# RPLP1, Large ribosomal subunit protein P1 in Gallus gallus

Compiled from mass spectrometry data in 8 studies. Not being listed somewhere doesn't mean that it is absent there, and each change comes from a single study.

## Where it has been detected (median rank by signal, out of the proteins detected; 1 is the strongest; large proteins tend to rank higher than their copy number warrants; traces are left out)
- liver  no. 220 of 3300 (2 studies, 150 to 300)
- egg tooth  no. 170 of 1400 (1 study)
- upper beak epithelium  no. 220 of 1500 (1 study)
- DT40 cells  no. 380 of 4100 (1 study)
- brain  no. 580 of 6300 (1 study)
- skeletal muscle  no. 280 of 1000 (1 study)
- breast muscle  no. 310 of 1300 (1 study)
- DF-1 cells (Gallus gallus with Infectious bursal disease virus)  no. 740 of 2900 (1 study)
- DF-1 cells  no. 1000 of 2800 (1 study)

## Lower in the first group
- resilient vs susceptible birds, 48 h after H7N1 HPAIV infection [blood plasma of Ross 308 broiler chickens]: 3.2× (n=2)